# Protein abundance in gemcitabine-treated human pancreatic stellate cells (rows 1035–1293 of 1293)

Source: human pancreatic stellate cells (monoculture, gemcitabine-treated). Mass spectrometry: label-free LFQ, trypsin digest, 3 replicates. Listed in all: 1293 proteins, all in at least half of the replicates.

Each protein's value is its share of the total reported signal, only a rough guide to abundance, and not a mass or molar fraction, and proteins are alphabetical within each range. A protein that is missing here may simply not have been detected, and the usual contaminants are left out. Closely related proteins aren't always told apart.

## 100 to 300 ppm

| gene | protein name |
| --- | --- |
| CIAPIN1 | Anamorsin |
| COMT | Catechol O-methyltransferase |
| FKBP7 | Peptidyl-prolyl cis-trans isomerase FKBP7 |
| PPM1G | Protein phosphatase 1G |
| SPR | Sepiapterin reductase |
| SRM | Spermidine synthase |
| VPS26B | Vacuolar protein sorting-associated protein 26B |

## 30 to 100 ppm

| symbol | protein name |
| --- | --- |
| ABHD10 | Palmitoyl-protein thioesterase ABHD10, mitochondrial |
| ABI1 | Abl interactor 1 |
| ACADM | Medium-chain specific acyl-CoA dehydrogenase, mitochondrial |
| ACAT2 | Acetyl-CoA acetyltransferase, cytosolic |
| ACO1 | Cytoplasmic aconitate hydratase |
| ADIRF | Adipogenesis regulatory factor |
| ADISSP | Adipose-secreted signaling protein |
| ADRM1 | Proteasomal ubiquitin receptor ADRM1 |
| AFAP1 | Actin filament-associated protein 1 |
| AGFG1 | Arf-GAP domain and FG repeat-containing protein 1 |
| AHSA1 | Activator of 90 kDa heat shock protein ATPase homolog 1 |
| AP2A2 | AP-2 complex subunit alpha-2 |
| AP3D1 | AP-3 complex subunit delta-1 |
| ARPP19 | cAMP-regulated phosphoprotein 19 |
| ASL | Argininosuccinate lyase |
| ASPH | Aspartyl/asparaginyl beta-hydroxylase |
| ATG16L1 | Autophagy-related protein 16-1 |
| ATP1A1 | Sodium/potassium-transporting ATPase subunit alpha-1 |
| ATP6V1B2 | V-type proton ATPase subunit B, brain isoform |
| ATP6V1E1 | V-type proton ATPase subunit E 1 |
| ATP6V1H | V-type proton ATPase subunit H |
| ATXN2 | Ataxin-2 |
| BAG2 | BAG family molecular chaperone regulator 2 |
| BLMH | Bleomycin hydrolase |
| BZW2 | eIF5-mimic protein 1 |
| CANX | Calnexin |
| CAT | Catalase |
| CAVIN2 | Caveolae-associated protein 2 |
| CCDC6 | Coiled-coil domain-containing protein 6 |
| CCS | Copper chaperone for superoxide dismutase |
| CHID1 | Chitinase domain-containing protein 1 |
| CHMP1A | Charged multivesicular body protein 1a |
| CHORDC1 | Cysteine and histidine-rich domain-containing protein 1 |
| CKAP5 | Cytoskeleton-associated protein 5 |
| CNPY3 | Protein canopy homolog 3 |
| COBLL1 | Cordon-bleu protein-like 1 |
| COLGALT1 | Procollagen galactosyltransferase 1 |
| COPA | Coatomer subunit alpha |
| COPE | Coatomer subunit epsilon |
| COPS2 | COP9 signalosome complex subunit 2 |
| COX5B | Cytochrome c oxidase subunit 5B, mitochondrial |
| CPOX | Oxygen-dependent coproporphyrinogen-III oxidase, mitochondrial |
| CSE1L | Exportin-2 |
| CSK | Tyrosine-protein kinase CSK |
| CTNND1 | Catenin delta-1 |
| CTPS1 | CTP synthase 1 |
| CTSC | Dipeptidyl peptidase 1 |
| CUL1 | Cullin-1 |
| CUL2 | Cullin-2 |
| CUL5 | Cullin-5 |
| CYB5R3 | NADH-cytochrome b5 reductase 3 |
| CYFIP1 | Cytoplasmic FMR1-interacting protein 1 |
| CYGB | Cytoglobin |
| CYRIB | CYFIP-related Rac1 interactor B |
| CYTH3 | Cytohesin-3 |
| DCTN3 | Dynactin subunit 3 |
| DHX15 | ATP-dependent RNA helicase DHX15 |
| DHX9 | ATP-dependent RNA helicase A |
| DLAT | Dihydrolipoyllysine-residue acetyltransferase component of pyruvate dehydrogenase complex, mitochondrial |
| DNAJA2 | DnaJ homolog subfamily A member 2 |
| DNAJB1 | DnaJ homolog subfamily B member 1 |
| DNAJC2 | DnaJ homolog subfamily C member 2 |
| DNM1L | Dynamin-1-like protein |
| DNM2 | Dynamin-2 |
| DRG2 | Developmentally-regulated GTP-binding protein 2 |
| DTYMK | Thymidylate kinase |
| DYNC1LI2 | Cytoplasmic dynein 1 light intermediate chain 2 |
| ECI2 | Enoyl-CoA delta isomerase 2 |
| EFL1 | Elongation factor-like GTPase 1 |
| EIF2A | Eukaryotic translation initiation factor 2A |
| EIF3E | Eukaryotic translation initiation factor 3 subunit E |
| EIF3H | Eukaryotic translation initiation factor 3 subunit H |
| EIF3K | Eukaryotic translation initiation factor 3 subunit K |
| EIF3L | Eukaryotic translation initiation factor 3 subunit L |
| ENOPH1 | Enolase-phosphatase E1 |
| ENY2 | Transcription and mRNA export factor ENY2 |
| EPB41L2 | Band 4.1-like protein 2 |
| EPS15 | Epidermal growth factor receptor substrate 15 |
| EPS15L1 | Epidermal growth factor receptor substrate 15-like 1 |
| ESYT1 | Extended synaptotagmin-1 |
| ETF1 | Eukaryotic peptide chain release factor subunit 1 |
| FABP5 | Fatty acid-binding protein 5 |
| FAM98B | Protein FAM98B |
| FASN | Fatty acid synthase |
| FN1 | Fibronectin |
| GCLM | Glutamate--cysteine ligase regulatory subunit |
| GCN1 | Stalled ribosome sensor GCN1 |
| GFM1 | Elongation factor G, mitochondrial |
| GLB1 | Beta-galactosidase |
| GMPS | GMP synthase [glutamine-hydrolyzing] |
| GSDME | Gasdermin-E |
| GTF2F2 | General transcription factor IIF subunit 2 |
| HPRT1 | Hypoxanthine-guanine phosphoribosyltransferase |
| HTATSF1 | 17S U2 SnRNP complex component HTATSF1 |
| IDH3A | Isocitrate dehydrogenase [NAD] subunit alpha, mitochondrial |
| IGF2R | Cation-independent mannose-6-phosphate receptor |
| ILK | Scaffold protein ILK |
| ISCU | Iron-sulfur cluster assembly enzyme ISCU |
| ITGA2 | Integrin alpha-2 |
| ITPA | Inosine triphosphate pyrophosphatase |
| JPT2 | Jupiter microtubule associated homolog 2 |
| KPNA4 | Importin subunit alpha-3 |
| KRT8 | Keratin, type II cytoskeletal 8 |
| KTN1 | Kinectin |
| KYAT3 | Kynurenine--oxoglutarate transaminase 3 |
| LAMB1 | Laminin subunit beta-1 |
| LANCL1 | Glutathione S-transferase LANCL1 |
| LANCL2 | LanC-like protein 2 |
| LARP1 | La-related protein 1 |
| LRPPRC | Leucine-rich PPR motif-containing protein, mitochondrial |
| LRRC59 | Leucine-rich repeat-containing protein 59 |
| LSM4 | U6 snRNA-associated Sm-like protein LSm4 |
| LUZP1 | Leucine zipper protein 1 |
| LXN | Latexin |
| MAP2K1 | Dual specificity mitogen-activated protein kinase kinase 1 |
| MARS1 | Methionine--tRNA ligase, cytoplasmic |
| ME2 | NAD-dependent malic enzyme, mitochondrial |
| MPI | Mannose-6-phosphate isomerase |
| MRPS31 | Small ribosomal subunit protein mS31 |
| MXRA7 | Matrix-remodeling-associated protein 7 |
| MYO6 | Unconventional myosin-VI |
| NAPG | Gamma-soluble NSF attachment protein |
| NENF | Neudesin |
| NHLRC2 | NHL repeat-containing protein 2 |
| NIT2 | Omega-amidase NIT2 |
| NMT1 | Glycylpeptide N-tetradecanoyltransferase 1 |
| NRDC | Nardilysin |
| NUDCD2 | NudC domain-containing protein 2 |
| NUDT21 | Cleavage and polyadenylation specificity factor subunit 5 |
| OGA | Protein O-GlcNAcase |
| PADI2 | Protein-arginine deiminase type-2 |
| PAICS | Bifunctional phosphoribosylaminoimidazole carboxylase/phosphoribosylaminoimidazole succinocarboxamide synthetase |
| PCNA | Proliferating cell nuclear antigen |
| PDCD5 | Programmed cell death protein 5 |
| PDCD6 | Programmed cell death protein 6 |
| PFDN1 | Prefoldin subunit 1 |
| PFDN4 | Prefoldin subunit 4 |
| PGM2 | Phosphopentomutase |
| PHF5A | PHD finger-like domain-containing protein 5A |
| PHF6 | PHD finger protein 6 |
| PICALM | Phosphatidylinositol-binding clathrin assembly protein |
| PIN1 | Peptidyl-prolyl cis-trans isomerase NIMA-interacting 1 |
| PIP4K2C | Phosphatidylinositol 5-phosphate 4-kinase type-2 gamma |
| PLPBP | Pyridoxal phosphate homeostasis protein |
| PNP | Purine nucleoside phosphorylase |
| POFUT1 | GDP-fucose protein O-fucosyltransferase 1 |
| PPCS | Phosphopantothenate--cysteine ligase |
| PPFIBP1 | Liprin-beta-1 |
| PPID | Peptidyl-prolyl cis-trans isomerase D |
| PPIF | Peptidyl-prolyl cis-trans isomerase F, mitochondrial |
| PPME1 | Protein phosphatase methylesterase 1 |
| PREPL | Prolyl endopeptidase-like |
| PRKACB | cAMP-dependent protein kinase catalytic subunit beta |
| PRKDC | DNA-dependent protein kinase catalytic subunit |
| PRKG1 | cGMP-dependent protein kinase 1 |
| PRMT1 | Protein arginine N-methyltransferase 1 |
| PRMT5 | Protein arginine N-methyltransferase 5 |
| PRPSAP1 | Phosphoribosyl pyrophosphate synthase-associated protein 1 |
| PRRC2C | Protein PRRC2C |
| PSMD3 | 26S proteasome non-ATPase regulatory subunit 3 |
| PSMD8 | 26S proteasome non-ATPase regulatory subunit 8 |
| PSME3 | Proteasome activator complex subunit 3 |
| PTP4A2/PTP4A1 | Protein tyrosine phosphatase type IVA 2 |
| PXN | Paxillin |
| PYM1 | Partner of Y14 and mago |
| Q6ZSR9 | Uncharacterized protein FLJ45252 |
| RAB14 | Ras-related protein Rab-14 |
| RAB2A | Ras-related protein Rab-2A |
| RANBP2 | E3 SUMO-protein ligase RanBP2 |
| RBBP4 | Histone-binding protein RBBP4 |
| RBM3 | RNA-binding protein 3 |
| RBM8A | RNA-binding protein 8A |
| RCC1 | Regulator of chromosome condensation |
| RECQL | ATP-dependent DNA helicase Q1 |
| RNF114 | E3 ubiquitin-protein ligase RNF114 |
| ROCK1 | Rho-associated protein kinase 1 |
| RPE | Ribulose-phosphate 3-epimerase |
| SAMD9/SAMD9L | Sterile alpha motif domain-containing protein 9 |
| SEC23IP | SEC23-interacting protein |
| SEC24D | Protein transport protein Sec24D |
| SERPINB8 | Serpin B8 |
| SF1 | Splicing factor 1 |
| SF3A1 | Splicing factor 3A subunit 1 |
| SF3A3 | Splicing factor 3A subunit 3 |
| SF3B3 | Splicing factor 3B subunit 3 |
| SH2D4A | SH2 domain-containing protein 4A |
| SH3GLB1 | Endophilin-B1 |
| SLC3A2 | Amino acid transporter heavy chain SLC3A2 |
| SLIRP | SRA stem-loop-interacting RNA-binding protein, mitochondrial |
| SNX1 | Sorting nexin-1 |
| SNX9 | Sorting nexin-9 |
| SPECC1L | Cytospin-A |
| SRP72 | Signal recognition particle subunit SRP72 |
| SRRT | Serrate RNA effector molecule homolog |
| STAMBP | STAM-binding protein |
| STUB1 | E3 ubiquitin-protein ligase CHIP |
| SUCLA2 | Succinate--CoA ligase [ADP-forming] subunit beta, mitochondrial |
| TARDBP | TAR DNA-binding protein 43 |
| TATDN1 | Deoxyribonuclease TATDN1 |
| TBC1D13 | TBC1 domain family member 13 |
| TCEA1 | Transcription elongation factor A protein 1 |
| TES | Testin |
| TIGAR | Fructose-2,6-bisphosphatase TIGAR |
| TIMM44 | Mitochondrial import inner membrane translocase subunit TIM44 |
| TIPRL | TIP41-like protein |
| TKFC | Triokinase/FMN cyclase |
| TMED10 | Transmembrane emp24 domain-containing protein 10 |
| TNPO1 | Transportin-1 |
| TP53BP1 | TP53-binding protein 1 |
| TPR | Nucleoprotein TPR |
| TRIM25 | E3 ubiquitin/ISG15 ligase TRIM25 |
| TRMT112 | Multifunctional methyltransferase subunit TRM112-like protein |
| TSFM | Elongation factor Ts, mitochondrial |
| TUBB3 | Tubulin beta-3 chain |
| TUBB4A | Tubulin beta-4A chain |
| UBA3 | NEDD8-activating enzyme E1 catalytic subunit |
| UBAP2L | Ubiquitin-associated protein 2-like |
| USP9X/USP9Y | Ubiquitin carboxyl-terminal hydrolase 9X |
| VPS4B | Vacuolar protein sorting-associated protein 4B |
| VTA1 | Vacuolar protein sorting-associated protein VTA1 homolog |
| WASF2 | Actin-binding protein WASF2 |
| WASHC2A/WASHC2C | WASH complex subunit 2A |
| WASL | Actin nucleation-promoting factor WASL |
| ZPR1 | Zinc finger protein ZPR1 |

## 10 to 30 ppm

| symbol | protein name |
| --- | --- |
| AHNAK2 | Protein AHNAK2 |
| AIP | AH receptor-interacting protein |
| BUD31 | Protein BUD31 homolog |
| COPS5 | COP9 signalosome complex subunit 5 |
| DDX3X | ATP-dependent RNA helicase DDX3X |
| DDX6 | Probable ATP-dependent RNA helicase DDX6 |
| EIF4G2 | Eukaryotic translation initiation factor 4 gamma 2 |
| FLII | Protein flightless-1 homolog |
| GTF2I | General transcription factor II-I |
| HMGB3 | High mobility group protein B3 |
| HSPA4L | Heat shock 70 kDa protein 4L |
| HUWE1 | E3 ubiquitin-protein ligase HUWE1 |
| LRRFIP1 | Leucine-rich repeat flightless-interacting protein 1 |
| NAMPT | Nicotinamide phosphoribosyltransferase |
| NLN | Neurolysin, mitochondrial |
| NOLC1 | Nucleolar and coiled-body phosphoprotein 1 |
| NPLOC4 | Nuclear protein localization protein 4 homolog |
| NSUN2 | RNA cytosine C(5)-methyltransferase NSUN2 |
| PARP1 | Poly [ADP-ribose] polymerase 1 |
| RAD50 | DNA repair protein RAD50 |
| SF3B2 | Splicing factor 3B subunit 2 |
| SMARCC2 | SWI/SNF complex subunit SMARCC2 |
| SMC3 | Structural maintenance of chromosomes protein 3 |
| STAT3 | Signal transducer and activator of transcription 3 |
| USP7 | Ubiquitin carboxyl-terminal hydrolase 7 |

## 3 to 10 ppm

| symbol | protein |
| --- | --- |
| DDX46 | Probable ATP-dependent RNA helicase DDX46 |
| EXOC2 | Exocyst complex component 2 |
| MATR3 | Matrin-3 |